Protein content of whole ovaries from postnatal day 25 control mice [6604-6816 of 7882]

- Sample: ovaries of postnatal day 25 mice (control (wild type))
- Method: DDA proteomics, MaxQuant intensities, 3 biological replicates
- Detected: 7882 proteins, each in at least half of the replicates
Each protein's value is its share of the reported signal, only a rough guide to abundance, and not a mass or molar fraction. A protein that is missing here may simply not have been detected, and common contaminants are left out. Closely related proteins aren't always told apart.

| gene | protein | share (ppm) | detected in |
| --- | --- | --- | --- |
| Slc25a15 | Mitochondrial ornithine transporter 1 | 9.8 | 3/3 |
| Rnf170 | E3 ubiquitin-protein ligase RNF170 | 9.7 | 3/3 |
| Wdr81 | WD repeat-containing protein 81 | 9.7 | 3/3 |
| Itprid2 | Protein ITPRID2 | 9.7 | 3/3 |
| Ddx31 | ATP-dependent DNA helicase DDX31 | 9.7 | 3/3 |
| Sppl3 | Signal peptide peptidase-like 3 | 9.7 | 3/3 |
| Arhgef10 | Rho guanine nucleotide exchange factor 10 | 9.7 | 3/3 |
| Rnpepl1 | Aminopeptidase RNPEPL1 | 9.7 | 3/3 |
| Znf330 | Zinc finger protein 330 | 9.7 | 3/3 |
| Uvrag | UV radiation resistance-associated protein | 9.7 | 3/3 |
| Atm | Serine-protein kinase ATM | 9.7 | 3/3 |
| Taf6l | TAF6-like RNA polymerase II p300/CBP-associated factor-associated factor 65 kDa subunit 6L | 9.7 | 3/3 |
| Lifr | Leukemia inhibitory factor receptor | 9.7 | 3/3 |
| Espn | Espin | 9.7 | 3/3 |
| Pigx | GPI alpha-1,4-mannosyltransferase I, stabilizing subunit | 9.7 | 3/3 |
| Plac9 | Placenta-specific protein 9 | 9.7 | 3/3 |
| Lpl | Lipoprotein lipase | 9.6 | 3/3 |
| Gtse1 | G2 and S phase-expressed protein 1 | 9.6 | 3/3 |
| Dnaaf2 | Protein kintoun | 9.6 | 3/3 |
| Evi5 | Ecotropic viral integration site 5 protein | 9.6 | 3/3 |
| Ttc3 | E3 ubiquitin-protein ligase TTC3 | 9.6 | 3/3 |
| Mamdc2 | MAM domain-containing protein 2 | 9.6 | 3/3 |
| Atp2c1 | Calcium-transporting ATPase type 2C member 1 | 9.6 | 3/3 |
| Pnkd | Probable thioesterase PNKD | 9.6 | 3/3 |
| Chic2 | Cysteine-rich hydrophobic domain-containing protein 2 | 9.6 | 3/3 |
| Mug2 | Murinoglobulin-2 | 9.6 | 3/3 |
| S100a16 | Protein S100-A16 | 9.6 | 3/3 |
| Tent4b | Terminal nucleotidyltransferase 4B | 9.6 | 3/3 |
| Alkbh8 | tRNA (carboxymethyluridine(34)-5-O)-methyltransferase ALKBH8 | 9.6 | 3/3 |
| Lrsam1 | E3 ubiquitin-protein ligase LRSAM1 | 9.6 | 3/3 |
| Smg7 | Nonsense-mediated mRNA decay factor SMG7 | 9.6 | 3/3 |
| Hcfc2 | Host cell factor 2 | 9.6 | 3/3 |
| Slc25a40 | Mitochondrial glutathione transporter SLC25A40 | 9.6 | 3/3 |
| Kat6a | Histone acetyltransferase KAT6A | 9.6 | 3/3 |
| Stbd1 | Starch-binding domain-containing protein 1 | 9.6 | 3/3 |
| Vhl | von Hippel-Lindau disease tumor suppressor | 9.6 | 3/3 |
| Fastkd2 | FAST kinase domain-containing protein 2, mitochondrial | 9.6 | 3/3 |
| Usp25 | Ubiquitin carboxyl-terminal hydrolase 25 | 9.6 | 3/3 |
| Ttc14 | Tetratricopeptide repeat protein 14 | 9.6 | 3/3 |
| Helb | DNA helicase B | 9.5 | 3/3 |
| Tpbg | Trophoblast glycoprotein | 9.5 | 3/3 |
| Cd74 | H-2 class II histocompatibility antigen gamma chain | 9.5 | 3/3 |
| Ift122 | Intraflagellar transport protein 122 homolog | 9.5 | 3/3 |
| Ift70b | Intraflagellar transport protein 70B | 9.5 | 3/3 |
| Sema6a | Semaphorin-6A | 9.5 | 3/3 |
| Dhx33 | ATP-dependent RNA helicase DHX33 | 9.5 | 3/3 |
| Znhit3 | Zinc finger HIT domain-containing protein 3 | 9.5 | 3/3 |
| Znf618 | Zinc finger protein 618 | 9.5 | 3/3 |
| Etfrf1 | Electron transfer flavoprotein regulatory factor 1 | 9.5 | 3/3 |
| Mlxip | MLX-interacting protein | 9.5 | 3/3 |
| Rgl2 | Ral guanine nucleotide dissociation stimulator-like 2 | 9.5 | 3/3 |
| Peak1 | Inactive tyrosine-protein kinase PEAK1 | 9.5 | 3/3 |
| Nos1ap | Carboxyl-terminal PDZ ligand of neuronal nitric oxide synthase protein | 9.5 | 3/3 |
| Ythdc2 | 3'-5' RNA helicase YTHDC2 | 9.5 | 3/3 |
| Mbtd1 | MBT domain-containing protein 1 | 9.5 | 3/3 |
| Rnf187 | E3 ubiquitin-protein ligase RNF187 | 9.5 | 3/3 |
| Adarb1 | Double-stranded RNA-specific editase 1 | 9.5 | 3/3 |
| Gtf2h4 | General transcription factor IIH subunit 4 | 9.5 | 3/3 |
| Sipa1l3 | Signal-induced proliferation-associated 1-like protein 3 | 9.5 | 3/3 |
| Snx33 | Sorting nexin-33 | 9.5 | 3/3 |
| Aggf1 | Angiogenic factor with G patch and FHA domains 1 | 9.4 | 3/3 |
| Angel2 | Protein angel homolog 2 | 9.4 | 3/3 |
| COA4 | Cytochrome c oxidase assembly factor 4 homolog, mitochondrial | 9.4 | 3/3 |
| Uxs1 | UDP-glucuronic acid decarboxylase 1 | 9.4 | 3/3 |
| Ifit3 | Interferon-induced protein with tetratricopeptide repeats 3 | 9.4 | 3/3 |
| Mnd1 | Meiotic nuclear division protein 1 homolog | 9.4 | 3/3 |
| Ccdc186 | Coiled-coil domain-containing protein 186 | 9.4 | 3/3 |
| Nckipsd | NCK-interacting protein with SH3 domain | 9.4 | 3/3 |
| C1qc | Complement C1q subcomponent subunit C | 9.4 | 3/3 |
| B3gat3 | Galactosylgalactosylxylosylprotein 3-beta-glucuronosyltransferase 3 | 9.4 | 3/3 |
| Zc3h6 | Zinc finger CCCH domain-containing protein 6 | 9.4 | 3/3 |
| Gas7 | Growth arrest-specific protein 7 | 9.4 | 3/3 |
| Cables1 | CDK5 and ABL1 enzyme substrate 1 | 9.4 | 3/3 |
| Zfp62 | Zinc finger protein 62 | 9.4 | 3/3 |
| Kat14 | Cysteine-rich protein 2-binding protein | 9.4 | 3/3 |
| Mpg | DNA-3-methyladenine glycosylase | 9.3 | 3/3 |
| C1qtnf1 | Complement C1q tumor necrosis factor-related protein 1 | 9.3 | 3/3 |
| Plekhm2 | Pleckstrin homology domain-containing family M member 2 | 9.3 | 3/3 |
| Ufsp1 | Ufm1-specific protease 1 | 9.3 | 3/3 |
| Dcaf6 | DDB1- and CUL4-associated factor 6 | 9.3 | 3/3 |
| Reep2 | Receptor expression-enhancing protein 2 | 9.3 | 3/3 |
| Pde2a | cGMP-dependent 3',5'-cyclic phosphodiesterase | 9.3 | 3/3 |
| Ccnc | Cyclin-C | 9.3 | 3/3 |
| Knstrn | Small kinetochore-associated protein | 9.3 | 3/3 |
| Snrk | SNF-related serine/threonine-protein kinase | 9.3 | 3/3 |
| Tab2 | TGF-beta-activated kinase 1 and MAP3K7-binding protein 2 | 9.3 | 3/3 |
| Mapk10 | Mitogen-activated protein kinase 10 | 9.3 | 3/3 |
| Clec2d | C-type lectin domain family 2 member D | 9.3 | 3/3 |
| Plcg2 | 1-phosphatidylinositol 4,5-bisphosphate phosphodiesterase gamma-2 | 9.3 | 3/3 |
| Ttc28 | Tetratricopeptide repeat protein 28 | 9.3 | 3/3 |
| Pdcd7 | Programmed cell death protein 7 | 9.3 | 3/3 |
| Cnep1r1 | Nuclear envelope phosphatase-regulatory subunit 1 | 9.3 | 2/3 |
| Eef1akmt4 | EEF1A lysine methyltransferase 4 | 9.3 | 3/3 |
| Taok2 | Serine/threonine-protein kinase TAO2 | 9.3 | 3/3 |
| Klhl11 | Kelch-like protein 11 | 9.3 | 3/3 |
| Dmxl1 | DmX-like protein 1 | 9.3 | 3/3 |
| Arap3 | Arf-GAP with Rho-GAP domain, ANK repeat and PH domain-containing protein 3 | 9.3 | 3/3 |
| Coil | Coilin | 9.3 | 3/3 |
| Slc30a6 | Zinc transporter 6 | 9.2 | 3/3 |
| Adat3 | Probable inactive tRNA-specific adenosine deaminase-like protein 3 | 9.2 | 3/3 |
| Cyfip2 | Cytoplasmic FMR1-interacting protein 2 | 9.2 | 3/3 |
| Tmed8 | Protein TMED8 | 9.2 | 3/3 |
| Ehhadh | Peroxisomal bifunctional enzyme | 9.2 | 3/3 |
| Cmip | C-Maf-inducing protein | 9.2 | 3/3 |
| Parvb | Beta-parvin | 9.2 | 3/3 |
| Reps2 | RalBP1-associated Eps domain-containing protein 2 | 9.2 | 3/3 |
| Pex1 | Peroxisomal ATPase PEX1 | 9.2 | 3/3 |
| Stau2 | Double-stranded RNA-binding protein Staufen homolog 2 | 9.2 | 3/3 |
| Usp38 | Ubiquitin carboxyl-terminal hydrolase 38 | 9.2 | 3/3 |
| Ttc17 | Tetratricopeptide repeat protein 17 | 9.2 | 3/3 |
| Tbc1d24 | TBC1 domain family member 24 | 9.2 | 3/3 |
| Tdrd1 | Tudor domain-containing protein 1 | 9.2 | 3/3 |
| Mbtps1 | Membrane-bound transcription factor site-1 protease | 9.1 | 3/3 |
| Gle1 | mRNA export factor GLE1 | 9.1 | 3/3 |
| Lrp5 | Low-density lipoprotein receptor-related protein 5 | 9.1 | 3/3 |
| C8a | Complement component C8 alpha chain | 9.1 | 3/3 |
| Armcx1 | Armadillo repeat-containing X-linked protein 1 | 9.1 | 3/3 |
| Mtmr10 | Myotubularin-related protein 10 | 9.1 | 3/3 |
| Nrip1 | Nuclear receptor-interacting protein 1 | 9.1 | 3/3 |
| Adss1 | Adenylosuccinate synthetase isozyme 1 | 9.1 | 3/3 |
| Kif20b | Kinesin-like protein KIF20B | 9.1 | 3/3 |
| CG025_MOUSE | UPF0415 protein C7orf25 homolog | 9.1 | 3/3 |
| Flywch1 | FLYWCH-type zinc finger-containing protein 1 | 9.1 | 3/3 |
| Setd1b | Histone-lysine N-methyltransferase SETD1B | 9.1 | 3/3 |
| Tle4 | Transducin-like enhancer protein 4 | 9.1 | 3/3 |
| Elovl5 | Very long chain fatty acid elongase 5 | 9.1 | 3/3 |
| Rlim | E3 ubiquitin-protein ligase RLIM | 9.1 | 3/3 |
| Trabd | TraB domain-containing protein | 9.1 | 3/3 |
| Alg12 | Dol-P-Man:Man(7)GlcNAc(2)-PP-Dol alpha-1,6-mannosyltransferase | 9.1 | 3/3 |
| Esrp1 | Epithelial splicing regulatory protein 1 | 9.1 | 3/3 |
| Jph2 | Junctophilin-2 | 9.1 | 3/3 |
| Fem1b | Protein fem-1 homolog B | 9.1 | 3/3 |
| Heatr5a | HEAT repeat-containing protein 5A | 9.1 | 3/3 |
| Sin3b | Paired amphipathic helix protein Sin3b | 9.1 | 3/3 |
| Smad1 | Mothers against decapentaplegic homolog 1 | 9.1 | 3/3 |
| Dhps | Deoxyhypusine synthase | 9.1 | 3/3 |
| Tmem67 | Meckelin | 9.1 | 3/3 |
| Ccdc28b | Coiled-coil domain-containing protein 28B | 9.1 | 3/3 |
| Nat9 | Alpha/beta-tubulin-N-acetyltransferase 9 | 9 | 3/3 |
| Zbp1 | Z-DNA-binding protein 1 | 9 | 3/3 |
| Rcc1l | RCC1-like G exchanging factor-like protein | 9 | 3/3 |
| Acsl4 | Long-chain-fatty-acid--CoA ligase 4 | 9 | 3/3 |
| Cd38 | ADP-ribosyl cyclase/cyclic ADP-ribose hydrolase 1 | 9 | 3/3 |
| Bcl2l10 | Bcl-2-like protein 10 | 9 | 3/3 |
| Znf106 | Zinc finger protein 106 | 9 | 3/3 |
| Pip5k1a | Phosphatidylinositol 4-phosphate 5-kinase type-1 alpha | 9 | 3/3 |
| Pigo | GPI ethanolamine phosphate transferase 3, catalytic subunit | 9 | 3/3 |
| Hoxd8 | Homeobox protein Hox-D8 | 9 | 3/3 |
| Xylb | Xylulose kinase | 9 | 3/3 |
| Jmjd1c | Probable JmjC domain-containing histone demethylation protein 2C | 9 | 3/3 |
| Peli2 | E3 ubiquitin-protein ligase pellino homolog 2 | 9 | 3/3 |
| Orc3 | Origin recognition complex subunit 3 | 9 | 3/3 |
| Tyw5 | tRNA wybutosine-synthesizing protein 5 | 9 | 3/3 |
| Mest | Mesoderm-specific transcript protein | 9 | 3/3 |
| Map3k11 | Mitogen-activated protein kinase kinase kinase 11 | 9 | 3/3 |
| Slc30a1 | Proton-coupled zinc antiporter SLC30A1 | 8.9 | 3/3 |
| Gem | GTP-binding protein GEM | 8.9 | 3/3 |
| Nsmce2 | E3 SUMO-protein ligase NSE2 | 8.9 | 3/3 |
| Chtf8 | Chromosome transmission fidelity protein 8 homolog | 8.9 | 3/3 |
| L3mbtl3 | Lethal(3)malignant brain tumor-like protein 3 | 8.9 | 3/3 |
| Haus4 | HAUS augmin-like complex subunit 4 | 8.9 | 3/3 |
| Kansl3 | KAT8 regulatory NSL complex subunit 3 | 8.9 | 3/3 |
| Mex3d | RNA-binding protein MEX3D | 8.9 | 3/3 |
| Tmem237 | Transmembrane protein 237 | 8.9 | 3/3 |
| Il16 | Pro-interleukin-16 | 8.9 | 3/3 |
| Flt4 | Vascular endothelial growth factor receptor 3 | 8.9 | 3/3 |
| Nme6 | Nucleoside diphosphate kinase 6 | 8.9 | 3/3 |
| Slc25a32 | Solute carrier family 25 member 32 | 8.9 | 3/3 |
| Kdm2b | Lysine-specific demethylase 2B | 8.9 | 2/3 |
| Ppp1r13b | Apoptosis-stimulating of p53 protein 1 | 8.9 | 3/3 |
| Gtpbp10 | GTP-binding protein 10 | 8.9 | 3/3 |
| Sergef | Secretion-regulating guanine nucleotide exchange factor | 8.8 | 3/3 |
| Pdpn | Podoplanin | 8.8 | 3/3 |
| Phlpp2 | PH domain leucine-rich repeat-containing protein phosphatase 2 | 8.8 | 3/3 |
| Polr3b | DNA-directed RNA polymerase III subunit RPC2 | 8.8 | 3/3 |
| Il1rn | Interleukin-1 receptor antagonist protein | 8.8 | 3/3 |
| Ercc4 | DNA repair endonuclease XPF | 8.8 | 3/3 |
| Znrf2 | E3 ubiquitin-protein ligase ZNRF2 | 8.8 | 3/3 |
| Ccna2 | Cyclin-A2 | 8.8 | 3/3 |
| Gskip | GSK3B-interacting protein | 8.8 | 3/3 |
| Ccdc71 | Coiled-coil domain-containing protein 71 | 8.8 | 3/3 |
| Lpar1 | Lysophosphatidic acid receptor 1 | 8.8 | 3/3 |
| Sqle | Squalene monooxygenase | 8.8 | 3/3 |
| Msantd2 | Myb/SANT-like DNA-binding domain-containing protein 2 | 8.8 | 3/3 |
| Chd1 | Chromodomain-helicase-DNA-binding protein 1 | 8.8 | 3/3 |
| Rmc1 | Regulator of MON1-CCZ1 complex | 8.8 | 3/3 |
| Fbxw11 | F-box/WD repeat-containing protein 11 | 8.8 | 3/3 |
| Ap5b1 | AP-5 complex subunit beta-1 | 8.8 | 3/3 |
| Fermt3 | Fermitin family homolog 3 | 8.8 | 3/3 |
| Znf652 | Zinc finger protein 652 | 8.8 | 2/3 |
| Syt1 | Synaptotagmin-1 | 8.8 | 3/3 |
| Kat2a | Histone acetyltransferase KAT2A | 8.8 | 3/3 |
| Zfyve16 | Zinc finger FYVE domain-containing protein 16 | 8.8 | 3/3 |
| Plxnb1 | Plexin-B1 | 8.8 | 3/3 |
| Cdca8 | Borealin | 8.8 | 3/3 |
| Hbb-bh1 | Hemoglobin subunit beta-H1 | 8.8 | 3/3 |
| Snrnp35 | U11/U12 small nuclear ribonucleoprotein 35 kDa protein | 8.7 | 3/3 |
| Gch1 | GTP cyclohydrolase 1 | 8.7 | 3/3 |
| Hfe | Hereditary hemochromatosis protein homolog | 8.7 | 3/3 |
| Lysmd1 | LysM and putative peptidoglycan-binding domain-containing protein 1 | 8.7 | 3/3 |
| Gatad1 | GATA zinc finger domain-containing protein 1 | 8.7 | 3/3 |
| Stk38l | Serine/threonine-protein kinase 38-like | 8.7 | 3/3 |
| Kansl2 | KAT8 regulatory NSL complex subunit 2 | 8.7 | 3/3 |
| Etfbkmt | Electron transfer flavoprotein beta subunit lysine methyltransferase | 8.7 | 3/3 |
| Rapgef2 | Rap guanine nucleotide exchange factor 2 | 8.7 | 3/3 |
| Arfgef2 | Brefeldin A-inhibited guanine nucleotide-exchange protein 2 | 8.7 | 3/3 |
| Selenop | Selenoprotein P | 8.7 | 3/3 |
| Ube2l6 | Ubiquitin/ISG15-conjugating enzyme E2 L6 | 8.7 | 3/3 |
| Taf2 | Transcription initiation factor TFIID subunit 2 | 8.6 | 3/3 |
| Nsmce1 | Non-structural maintenance of chromosomes element 1 homolog | 8.6 | 3/3 |
| Trpm4 | Transient receptor potential cation channel subfamily M member 4 | 8.6 | 3/3 |
| Hspbap1 | HSPB1-associated protein 1 | 8.6 | 3/3 |
| Pus3 | tRNA pseudouridine(38/39) synthase | 8.6 | 3/3 |